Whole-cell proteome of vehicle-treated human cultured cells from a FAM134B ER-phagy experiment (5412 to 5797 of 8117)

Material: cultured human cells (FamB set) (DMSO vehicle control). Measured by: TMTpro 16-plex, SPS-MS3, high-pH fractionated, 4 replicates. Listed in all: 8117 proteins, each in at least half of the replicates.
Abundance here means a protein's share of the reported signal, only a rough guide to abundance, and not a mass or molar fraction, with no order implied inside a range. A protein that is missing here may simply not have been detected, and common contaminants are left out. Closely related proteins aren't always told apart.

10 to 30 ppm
AAMDC Mth938 domain-containing protein [Q9H7C9]
ACOT11 Acyl-coenzyme A thioesterase 11 [Q8WXI4]
ACVR1 Activin receptor type-1 [Q04771]
ACYP1 Acylphosphatase-1 [P07311]
ADCY7 Adenylate cyclase type 7 [P51828]
ADGRB1 Adhesion G protein-coupled receptor B1 [O14514]
ADISSP Adipose-secreted signaling protein [Q9GZN8]
AGAP2 Arf-GAP with GTPase, ANK repeat and PH domain-containing protein 2 [Q99490]
AGO3 Protein argonaute-3 [Q9H9G7]
AKT1S1 Proline-rich AKT1 substrate 1 [Q96B36]
ALG13 UDP-N-acetylglucosamine transferase subunit ALG13 [Q9NP73]
ALKBH1 Nucleic acid dioxygenase ALKBH1 [Q13686]
ALKBH8 tRNA (carboxymethyluridine(34)-5-O)-methyltransferase ALKBH8 [Q96BT7]
AMMECR1 Nuclear protein AMMECR1 [Q9Y4X0]
ANKRD13A Ankyrin repeat domain-containing protein 13A [Q8IZ07]
ANKRD2 Ankyrin repeat domain-containing protein 2 [Q9GZV1]
ANKRD44 Serine/threonine-protein phosphatase 6 regulatory ankyrin repeat subunit B [Q8N8A2]
ANTKMT Adenine nucleotide translocase lysine N-methyltransferase [Q9BQD7]
AP4E1 AP-4 complex subunit epsilon-1 [Q9UPM8]
ARHGEF17 Rho guanine nucleotide exchange factor 17 [Q96PE2]
ARMC5 Armadillo repeat-containing protein 5 [Q96C12]
ASRGL1 Isoaspartyl peptidase/L-asparaginase [Q7L266]
ASXL2 Putative Polycomb group protein ASXL2 [Q76L83]
ATF1 Cyclic AMP-dependent transcription factor ATF-1 [P18846]
ATN1 Atrophin-1 [P54259]
ATOX1 Copper transport protein ATOX1 [O00244]
ATP7B Copper-transporting ATPase 2 [P35670]
ATXN7L3 Ataxin-7-like protein 3 [Q14CW9]
AVL9 Late secretory pathway protein AVL9 homolog [Q8NBF6]
BAD Bcl2-associated agonist of cell death [Q92934]
BCKDHB 2-oxoisovalerate dehydrogenase subunit beta, mitochondrial [P21953]
BCKDK Branched-chain alpha-ketoacid dehydrogenase kinase [O14874]
BCL11B B-cell lymphoma/leukemia 11B [Q9C0K0]
BCL7B B-cell CLL/lymphoma 7 protein family member B [Q9BQE9]
BCL7C B-cell CLL/lymphoma 7 protein family member C [Q8WUZ0]
BCL9 B-cell CLL/lymphoma 9 protein [O00512]
BIN3 Bridging integrator 3 [Q9NQY0]
BLOC1S2 Biogenesis of lysosome-related organelles complex 1 subunit 2 [Q6QNY1]
BLOC1S4 Biogenesis of lysosome-related organelles complex 1 subunit 4 [Q9NUP1]
BORCS6 BLOC-1-related complex subunit 6 [Q96GS4]
BORCS7 BLOC-1-related complex subunit 7 [Q96B45]
BRF1 Transcription factor IIIB 90 kDa subunit [Q92994]
BRI3BP BRI3-binding protein [Q8WY22]
BRMS1 Breast cancer metastasis-suppressor 1 [Q9HCU9]
C18orf32 UPF0729 protein C18orf32 [Q8TCD1]
C19orf25 UPF0449 protein C19orf25 [Q9UFG5]
C2orf69 Mitochondrial protein C2orf69 [Q8N8R5]
C7orf25 UPF0415 protein C7orf25 [Q9BPX7]
CA13 Carbonic anhydrase 13 [Q8N1Q1]
CAMSAP3 Calmodulin-regulated spectrin-associated protein 3 [Q9P1Y5]
CARS2 Probable cysteine--tRNA ligase, mitochondrial [Q9HA77]
CBX6 Chromobox protein homolog 6 [O95503]
CCDC117 Coiled-coil domain-containing protein 117 [Q8IWD4]
CCN2 CCN family member 2 [P29279]
CCND1 G1/S-specific cyclin-D1 [P24385]
CCNL2 Cyclin-L2 [Q96S94]
CD276 CD276 antigen [Q5ZPR3]
CD320 CD320 antigen [Q9NPF0]
CDR2L Cerebellar degeneration-related protein 2-like [Q86X02]
CEBPZOS Protein CEBPZOS [A8MTT3]
CELSR2 Cadherin EGF LAG seven-pass G-type receptor 2 [Q9HCU4]
CENATAC Centrosomal AT-AC splicing factor [Q86UT8]
CENPV Centromere protein V [Q7Z7K6]
CEP63 Centrosomal protein of 63 kDa [Q96MT8]
CEP76 Centrosomal protein of 76 kDa [Q8TAP6]
CEPT1 Choline/ethanolaminephosphotransferase 1 [Q9Y6K0]
CFAP36 Cilia- and flagella-associated protein 36 [Q96G28]
CGNL1 Cingulin-like protein 1 [Q0VF96]
CHMP2A Charged multivesicular body protein 2a [O43633]
CHMP4A Charged multivesicular body protein 4a [Q9BY43]
CHSY1 Chondroitin sulfate synthase 1 [Q86X52]
CHTF8 Chromosome transmission fidelity protein 8 homolog [P0CG13]
CINP Cyclin-dependent kinase 2-interacting protein [Q9BW66]
CLOCK Circadian locomoter output cycles protein kaput [O15516]
CNPY4 Protein canopy homolog 4 [Q8N129]
CNTRL Centriolin [Q7Z7A1]
COMMD5 COMM domain-containing protein 5 [Q9GZQ3]
COQ7 NADPH-dependent 3-demethoxyubiquinone 3-hydroxylase, mitochondrial [Q99807]
COX16 Cytochrome c oxidase assembly protein COX16 homolog, mitochondrial [Q9P0S2]
COX20 Cytochrome c oxidase assembly protein COX20, mitochondrial [Q5RI15]
CRTC2 CREB-regulated transcription coactivator 2 [Q53ET0]
CRY1 Cryptochrome-1 [Q16526]
CTSL Procathepsin L [P07711]
CTSV Cathepsin L2 [O60911]
CTU1 Cytoplasmic tRNA 2-thiolation protein 1 [Q7Z7A3]
CUTC Copper homeostasis protein cutC homolog [Q9NTM9]
CXorf38 Uncharacterized protein CXorf38 [Q8TB03]
CYB5R4 Cytochrome b5 reductase 4 [Q7L1T6]
CYTH3 Cytohesin-3 [O43739]
D2HGDH D-2-hydroxyglutarate dehydrogenase, mitochondrial [Q8N465]
DCP2 m7GpppN-mRNA hydrolase [Q8IU60]
DCUN1D4 DCN1-like protein 4 [Q92564]
DOCK9 Dedicator of cytokinesis protein 9 [Q9BZ29]
DOP1B Protein DOP1B [Q9Y3R5]
E2F6 Transcription factor E2F6 [O75461]
EFNB1 Ephrin-B1 [P98172]
EIF2AK1 Eukaryotic translation initiation factor 2-alpha kinase 1 [Q9BQI3]
EML1 Echinoderm microtubule-associated protein-like 1 [O00423]
ENOSF1 Mitochondrial enolase superfamily member 1 [Q7L5Y1]
EPB41L4B Band 4.1-like protein 4B [Q9H329]
EPC2 Enhancer of polycomb homolog 2 [Q52LR7]
ERGIC2 Endoplasmic reticulum-Golgi intermediate compartment protein 2 [Q96RQ1]
F3 Tissue factor [P13726]
FAM133B Protein FAM133B [Q5BKY9]
FAM219A Protein FAM219A [Q8IW50]
FANCG Fanconi anemia group G protein [O15287]
FBXO9 F-box only protein 9 [Q9UK97]
FCHO2 F-BAR domain only protein 2 [Q0JRZ9]
FIRRM FIGNL1-interacting regulator of recombination and mitosis [Q9NSG2]
FKBP14 Peptidyl-prolyl cis-trans isomerase FKBP14 [Q9NWM8]
FKBPL FK506-binding protein-like [Q9UIM3]
FLVCR1 Choline/ethanolamine transporter FLVCR1 [Q9Y5Y0]
FLYWCH1 FLYWCH-type zinc finger-containing protein 1 [Q4VC44]
FOXJ2 Forkhead box protein J2 [Q9P0K8]
FRMD8 FERM domain-containing protein 8 [Q9BZ67]
FZD6 Frizzled-6 [O60353]
GAS2L1 GAS2-like protein 1 [Q99501]
GLI2 Zinc finger protein GLI2 [P10070]
GLIPR1 Glioma pathogenesis-related protein 1 [P48060]
GMEB1 Glucocorticoid modulatory element-binding protein 1 [Q9Y692]
GON4L GON-4-like protein [Q3T8J9]
GPAT3 Glycerol-3-phosphate acyltransferase 3 [Q53EU6]
GPN3 GPN-loop GTPase 3 [Q9UHW5]
GPSM1 G-protein-signaling modulator 1 [Q86YR5]
GTF2H5 General transcription factor IIH subunit 5 [Q6ZYL4]
GZF1 GDNF-inducible zinc finger protein 1 [Q9H116]
H2AC21 Histone H2A type 2-B [Q8IUE6]
HAUS7 HAUS augmin-like complex subunit 7 [Q99871]
HINT3 Adenosine 5'-monophosphoramidase HINT3 [Q9NQE9]
HLA-A HLA class I histocompatibility antigen, A alpha chain [P04439]
HMGN4 High mobility group nucleosome-binding domain-containing protein 4 [O00479]
HOMER1 Homer protein homolog 1 [Q86YM7]
HYCC1 Hyccin [Q9BYI3]
IFT25 Intraflagellar transport protein 25 homolog [Q9Y547]
ING2 Inhibitor of growth protein 2 [Q9H160]
INTS15 Integrator complex subunit 15 [Q96N11]
IPO13 Importin-13 [O94829]
IRAK1 Interleukin-1 receptor-associated kinase 1 [P51617]
IRF2 Interferon regulatory factor 2 [P14316]
IRF3 Interferon regulatory factor 3 [Q14653]
JMJD7 Bifunctional peptidase and (3S)-lysyl hydroxylase JMJD7 [P0C870]
KATNA1 Katanin p60 ATPase-containing subunit A1 [O75449]
KCNN4 Intermediate conductance calcium-activated potassium channel protein 4 [O15554]
KDELR1 ER lumen protein-retaining receptor 1 [P24390]
KIFAP3 Kinesin-associated protein 3 [Q92845]
KIFC3 Kinesin-like protein KIFC3 [Q9BVG8]
L3MBTL2 Lethal(3)malignant brain tumor-like protein 2 [Q969R5]
LAMTOR3 Ragulator complex protein LAMTOR3 [Q9UHA4]
LAMTOR5 Ragulator complex protein LAMTOR5 [O43504]
LDAH Lipid droplet-associated hydrolase [Q9H6V9]
LGMN Legumain [Q99538]
LIMK1 LIM domain kinase 1 [P53667]
LIN7A Protein lin-7 homolog A [O14910]
LMTK2 Serine/threonine-protein kinase LMTK2 [Q8IWU2]
LRRC45 Leucine-rich repeat-containing protein 45 [Q96CN5]
LSM5 U6 snRNA-associated Sm-like protein LSm5 [Q9Y4Y9]
LYSMD2 LysM and putative peptidoglycan-binding domain-containing protein 2 [Q8IV50]
MACO1 Macoilin [Q8N5G2]
MACROD1 ADP-ribose glycohydrolase MACROD1 [Q9BQ69]
MADD MAP kinase-activating death domain protein [Q8WXG6]
MAFG Transcription factor MafG [O15525]
MAGEA11 Melanoma-associated antigen 11 [P43364]
MAGEA8 Melanoma-associated antigen 8 [P43361]
MAN1A1 Mannosyl-oligosaccharide 1,2-alpha-mannosidase IA [P33908]
MANEAL Glycoprotein endo-alpha-1,2-mannosidase-like protein [Q5VSG8]
MAPK7 Mitogen-activated protein kinase 7 [Q13164]
MAPKAPK2 MAP kinase-activated protein kinase 2 [P49137]
MBOAT2 Membrane-bound glycerophospholipid O-acyltransferase 2 [Q6ZWT7]
MDP1 Magnesium-dependent phosphatase 1 [Q86V88]
MED27 Mediator of RNA polymerase II transcription subunit 27 [Q6P2C8]
METTL16 RNA N(6)-adenosine-methyltransferase METTL16 [Q86W50]
METTL8 tRNA N(3)-cytidine methyltransferase METTL8, mitochondrial [Q9H825]
MFGE8 Lactadherin [Q08431]
MFSD10 Major facilitator superfamily domain-containing protein 10 [Q14728]
MGAT1 Alpha-1,3-mannosyl-glycoprotein 2-beta-N-acetylglucosaminyltransferase [P26572]
MGRN1 E3 ubiquitin-protein ligase MGRN1 [O60291]
MIEF1 Mitochondrial dynamics protein MIEF1 [Q9NQG6]
MIEN1 Migration and invasion enhancer 1 [Q9BRT3]
MIER3 Mesoderm induction early response protein 3 [Q7Z3K6]
MLKL Mixed lineage kinase domain-like protein [Q8NB16]
MLLT11 Protein AF1q [Q13015]
MOCS1 Molybdenum cofactor biosynthesis protein 1 [Q9NZB8]
MPV17 Mitochondrial inner membrane protein Mpv17 [P39210]
MPZL1 Myelin protein zero-like protein 1 [O95297]
MRPL33 Large ribosomal subunit protein bL33m [O75394]
MRPL34 Large ribosomal subunit protein bL34m [Q9BQ48]
MRPL54 Large ribosomal subunit protein mL54 [Q6P161]
MTARC2 Mitochondrial amidoxime reducing component 2 [Q969Z3]
MTERF1 Transcription termination factor 1, mitochondrial [Q99551]
MTF2 Metal-response element-binding transcription factor 2 [Q9Y483]
MTFR1 Mitochondrial fission regulator 1 [Q15390]
MTIF3 Translation initiation factor IF-3, mitochondrial [Q9H2K0]
MTM1 Myotubularin [Q13496]
MYO9A Unconventional myosin-IXa [B2RTY4]
NACA4P Putative nascent polypeptide-associated complex subunit alpha-like protein [Q9BZK3]
NAT9 Alpha/beta-tubulin-N-acetyltransferase 9 [Q9BTE0]
NAXD ATP-dependent (S)-NAD(P)H-hydrate dehydratase [Q8IW45]
NCALD Neurocalcin-delta [P61601]
NCBP2AS2 Protein NCBP2AS2 [Q69YL0]
NCOA2 Nuclear receptor coactivator 2 [Q15596]
NCOA4 Nuclear receptor coactivator 4 [Q13772]
NDOR1 NADPH-dependent diflavin oxidoreductase 1 [Q9UHB4]
NDUFB4 NADH dehydrogenase [ubiquinone] 1 beta subcomplex subunit 4 [O95168]
NEK6 Serine/threonine-protein kinase Nek6 [Q9HC98]
NFIA Nuclear factor 1 A-type [Q12857]
NHEJ1 Non-homologous end-joining factor 1 [Q9H9Q4]
NIT1 Deaminated glutathione amidase [Q86X76]
NR2F2 COUP transcription factor 2 [P24468]
NUB1 NEDD8 ultimate buster 1 [Q9Y5A7]
NUDT15 Nucleotide triphosphate diphosphatase NUDT15 [Q9NV35]
NUDT19 Acyl-coenzyme A diphosphatase NUDT19 [A8MXV4]
NUMBL Numb-like protein [Q9Y6R0]
NYNRIN Protein NYNRIN [Q9P2P1]
OTUD5 OTU domain-containing protein 5 [Q96G74]
PABPC5 Polyadenylate-binding protein 5 [Q96DU9]
PAFAH1B2 Platelet-activating factor acetylhydrolase IB subunit alpha2 [P68402]
PAFAH2 Platelet-activating factor acetylhydrolase 2, cytoplasmic [Q99487]
PARD6B Partitioning defective 6 homolog beta [Q9BYG5]
PARVB Beta-parvin [Q9HBI1]
PCIF1 mRNA (2'-O-methyladenosine-N(6)-)-methyltransferase [Q9H4Z3]
PDCD2L Programmed cell death protein 2-like [Q9BRP1]
PDSS2 All trans-polyprenyl-diphosphate synthase PDSS2 [Q86YH6]
PDZD8 PDZ domain-containing protein 8 [Q8NEN9]
PGM2L1 Glucose 1,6-bisphosphate synthase [Q6PCE3]
PHKA2 Phosphorylase b kinase regulatory subunit alpha, liver isoform [P46019]
PIAS4 E3 SUMO-protein ligase PIAS4 [Q8N2W9]
PIK3R1 Phosphatidylinositol 3-kinase regulatory subunit alpha [P27986]
PIK3R2 Phosphatidylinositol 3-kinase regulatory subunit beta [O00459]
PITHD1 PITH domain-containing protein 1 [Q9GZP4]
PLA2G4A Cytosolic phospholipase A2 [P47712]
PLAUR Urokinase plasminogen activator surface receptor [Q03405]
PLD3 5'-3' exonuclease PLD3 [Q8IV08]
PLEKHF1 Pleckstrin homology domain-containing family F member 1 [Q96S99]
POLR2I DNA-directed RNA polymerase II subunit RPB9 [P36954]
POLR3G DNA-directed RNA polymerase III subunit RPC7 [O15318]
POP4 Ribonuclease P protein subunit p29 [O95707]
PPP1CC Serine/threonine-protein phosphatase PP1-gamma catalytic subunit [P36873]
PPP1R14B Protein phosphatase 1 regulatory subunit 14B [Q96C90]
PPP2R3A Serine/threonine-protein phosphatase 2A regulatory subunit B'' subunit alpha [Q06190]
PPP3CB Serine/threonine-protein phosphatase 2B catalytic subunit beta isoform [P16298]
PRKCZ Protein kinase C zeta type [Q05513]
PRKD2 Serine/threonine-protein kinase D2 [Q9BZL6]
PRMT9 Protein arginine N-methyltransferase 9 [Q6P2P2]
PROSER2 Proline and serine-rich protein 2 [Q86WR7]
PSMG3 Proteasome assembly chaperone 3 [Q9BT73]
PTPRS Receptor-type tyrosine-protein phosphatase S [Q13332]
PUS3 tRNA pseudouridine(38/39) synthase [Q9BZE2]
PXK PX domain-containing protein kinase-like protein [Q7Z7A4]
PYGO2 Pygopus homolog 2 [Q9BRQ0]
RAD51C DNA repair protein RAD51 homolog 3 [O43502]
RAD54L2 Helicase ARIP4 [Q9Y4B4]
RALBP1 RalA-binding protein 1 [Q15311]
RALGPS2 Ras-specific guanine nucleotide-releasing factor RalGPS2 [Q86X27]
RBM33 RNA-binding protein 33 [Q96EV2]
RBMX2 RNA-binding motif protein, X-linked 2 [Q9Y388]
RBSN Rabenosyn-5 [Q9H1K0]
REL Proto-oncogene c-Rel [Q04864]
RETREG3 Reticulophagy regulator 3 [Q86VR2]
RFLNB Refilin-B [Q8N5W9]
RFPL4AL1 Ret finger protein-like 4A-like protein 1 [F8VTS6]
RGS12 Regulator of G-protein signaling 12 [O14924]
RND3 Rho-related GTP-binding protein RhoE [P61587]
RNF220 E3 ubiquitin-protein ligase RNF220 [Q5VTB9]
RNPC3 RNA-binding region-containing protein 3 [Q96LT9]
RPP25L Ribonuclease P protein subunit p25-like protein [Q8N5L8]
RPS19BP1 Active regulator of SIRT1 [Q86WX3]
RPS29 Small ribosomal subunit protein uS14 [P62273]
RPS6KA4 Ribosomal protein S6 kinase alpha-4 [O75676]
RSAD1 Radical S-adenosyl methionine domain-containing protein 1, mitochondrial [Q9HA92]
S100A6 Protein S100-A6 [P06703]
SAC3D1 SAC3 domain-containing protein 1 [A6NKF1]
SATB2 DNA-binding protein SATB2 [Q9UPW6]
SCAMP2 Secretory carrier-associated membrane protein 2 [O15127]
SCARA3 Scavenger receptor class A member 3 [Q6AZY7]
SDSL Serine dehydratase-like [Q96GA7]
SECISBP2 Selenocysteine insertion sequence-binding protein 2 [Q96T21]
SELENON Selenoprotein N [Q9NZV5]
SETD9 SET domain-containing protein 9 [Q8NE22]
SEZ6L2 Seizure 6-like protein 2 [Q6UXD5]
SFXN5 Sideroflexin-5 [Q8TD22]
SGMS1 Phosphatidylcholine:ceramide cholinephosphotransferase 1 [Q86VZ5]
SHOC2 Leucine-rich repeat protein SHOC-2 [Q9UQ13]
SHPK Sedoheptulokinase [Q9UHJ6]
SIAE Sialate O-acetylesterase [Q9HAT2]
SIGMAR1 Sigma non-opioid intracellular receptor 1 [Q99720]
SIX4 Homeobox protein SIX4 [Q9UIU6]
SLBP Histone RNA hairpin-binding protein [Q14493]
SLC15A4 Solute carrier family 15 member 4 [Q8N697]
SLC25A20 Mitochondrial carnitine/acylcarnitine carrier protein [O43772]
SLC39A7 Zinc transporter SLC39A7 [Q92504]
SLC7A6OS Probable RNA polymerase II nuclear localization protein SLC7A6OS [Q96CW6]
SLC9A7 Sodium/hydrogen exchanger 7 [Q96T83]
SMAD5 Mothers against decapentaplegic homolog 5 [Q99717]
SMC1B Structural maintenance of chromosomes protein 1B [Q8NDV3]
SNX29 Sorting nexin-29 [Q8TEQ0]
SNX7 Sorting nexin-7 [Q9UNH6]
SPNS1 Protein spinster homolog 1 [Q9H2V7]
SRCIN1 SRC kinase signaling inhibitor 1 [Q9C0H9]
SRD5A3 Polyprenal reductase [Q9H8P0]
SS18 Protein SSXT [Q15532]
SSNA1 Microtubule nucleation factor SSNA1 [O43805]
STK33 Serine/threonine-protein kinase 33 [Q9BYT3]
STXBP5 Syntaxin-binding protein 5 [Q5T5C0]
SUMO2 Small ubiquitin-related modifier 2 [P61956]
SUV39H2 Histone-lysine N-methyltransferase SUV39H2 [Q9H5I1]
SYNJ2 Synaptojanin-2 [O15056]
SZRD1 SUZ RNA-binding domain-containing [Q7Z422]
TAB2 TGF-beta-activated kinase 1 and MAP3K7-binding protein 2 [Q9NYJ8]
TAF12 Transcription initiation factor TFIID subunit 12 [Q16514]
TAOK3 Serine/threonine-protein kinase TAO3 [Q9H2K8]
TBC1D2B TBC1 domain family member 2B [Q9UPU7]
TBCK TBC domain-containing protein kinase-like protein [Q8TEA7]
TBL1X F-box-like/WD repeat-containing protein TBL1X [O60907]
TEAD4 Transcriptional enhancer factor TEF-3 [Q15561]
TEDC2 Tubulin epsilon and delta complex protein 2 [Q7L2K0]
TFPT TCF3 fusion partner [P0C1Z6]
TGIF1 Homeobox protein TGIF1 [Q15583]
THAP11 THAP domain-containing protein 11 [Q96EK4]
TIMM9 Mitochondrial import inner membrane translocase subunit Tim9 [Q9Y5J7]
TINAGL1 Tubulointerstitial nephritis antigen-like [Q9GZM7]
TIPIN TIMELESS-interacting protein [Q9BVW5]
TM9SF1 Transmembrane 9 superfamily member 1 [O15321]
TMEM106B Transmembrane protein 106B [Q9NUM4]
TMEM168 Transmembrane protein 168 [Q9H0V1]
TMEM205 Transmembrane protein 205 [Q6UW68]
TMEM38B Trimeric intracellular cation channel type B [Q9NVV0]
TMEM9 Proton-transporting V-type ATPase complex assembly regulator TMEM9 [Q9P0T7]
TOMM6 Mitochondrial import receptor subunit TOM6 homolog [Q96B49]
TRAF3IP1 TRAF3-interacting protein 1 [Q8TDR0]
TRAF7 E3 ubiquitin-protein ligase TRAF7 [Q6Q0C0]
TRAPPC6B Trafficking protein particle complex subunit 6B [Q86SZ2]
TRIM58 E3 ubiquitin-protein ligase TRIM58 [Q8NG06]
TRNAU1AP tRNA selenocysteine 1-associated protein 1 [Q9NX07]
TRPS1 Zinc finger transcription factor Trps1 [Q9UHF7]
TSC2 Tuberin [P49815]
TSC22D2 TSC22 domain family protein 2 [O75157]
TSR2 Pre-rRNA-processing protein TSR2 homolog [Q969E8]
TTC19 Tetratricopeptide repeat protein 19, mitochondrial [Q6DKK2]
TTC31 Tetratricopeptide repeat protein 31 [Q49AM3]
TTC38 Tetratricopeptide repeat protein 38 [Q5R3I4]
TTYH3 Protein tweety homolog 3 [Q9C0H2]
TUBGCP5 Gamma-tubulin complex component 5 [Q96RT8]
TWNK Twinkle mtDNA helicase [Q96RR1]
TXNL4B Thioredoxin-like protein 4B [Q9NX01]
UBA52 Ubiquitin-ribosomal protein eL40 fusion protein [P62987]
UBAC2 Ubiquitin-associated domain-containing protein 2 [Q8NBM4]
UBE2A Ubiquitin-conjugating enzyme E2 A [P49459]
UBE2E1 Ubiquitin-conjugating enzyme E2 E1 [P51965]
UBE2F NEDD8-conjugating enzyme UBE2F [Q969M7]
UBE2Q1 Ubiquitin-conjugating enzyme E2 Q1 [Q7Z7E8]
UBL4A Ubiquitin-like protein 4A [P11441]
UBXN2B UBX domain-containing protein 2B [Q14CS0]
UFC1 Ubiquitin-fold modifier-conjugating enzyme 1 [Q9Y3C8]
ULBP2 UL16-binding protein 2 [Q9BZM5]
UNC93B1 Protein unc-93 homolog B1 [Q9H1C4]
UPF3A Regulator of nonsense transcripts 3A [Q9H1J1]
URI1 Unconventional prefoldin RPB5 interactor 1 [O94763]
USF1 Upstream stimulatory factor 1 [P22415]
UXT Protein UXT [Q9UBK9]
VKORC1 Vitamin K epoxide reductase complex subunit 1 [Q9BQB6]
VMA12 Vacuolar ATPase assembly protein VMA12 [Q8N511]
VPS37C Vacuolar protein sorting-associated protein 37C [A5D8V6]
VPS72 Vacuolar protein sorting-associated protein 72 homolog [Q15906]
VRK3 Serine/threonine-protein kinase VRK3 [Q8IV63]
WDR41 WD repeat-containing protein 41 [Q9HAD4]
WDR81 WD repeat-containing protein 81 [Q562E7]
WDR91 WD repeat-containing protein 91 [A4D1P6]
WWP1 NEDD4-like E3 ubiquitin-protein ligase WWP1 [Q9H0M0]
XIAP E3 ubiquitin-protein ligase XIAP [P98170]
XPO6 Exportin-6 [Q96QU8]
XYLT2 Xylosyltransferase 2 [Q9H1B5]
YIPF5 Protein YIPF5 [Q969M3]
ZBTB20 Zinc finger and BTB domain-containing protein 20 [Q9HC78]
ZBTB8OS Protein archease [Q8IWT0]
ZDHHC13 Palmitoyltransferase ZDHHC13 [Q8IUH4]
ZDHHC17 Palmitoyltransferase ZDHHC17 [Q8IUH5]
ZDHHC20 Palmitoyltransferase ZDHHC20 [Q5W0Z9]
ZDHHC5 Palmitoyltransferase ZDHHC5 [Q9C0B5]
ZFAND2B AN1-type zinc finger protein 2B [Q8WV99]
ZMYND11 Zinc finger MYND domain-containing protein 11 [Q15326]
ZNF146 Zinc finger protein OZF [Q15072]
ZNF280D Zinc finger protein 280D [Q6N043]
ZNF428 Zinc finger protein 428 [Q96B54]
ZNF462 Zinc finger protein 462 [Q96JM2]
ZNF518A Zinc finger protein 518A [Q6AHZ1]
ZNHIT3 Zinc finger HIT domain-containing protein 3 [Q15649]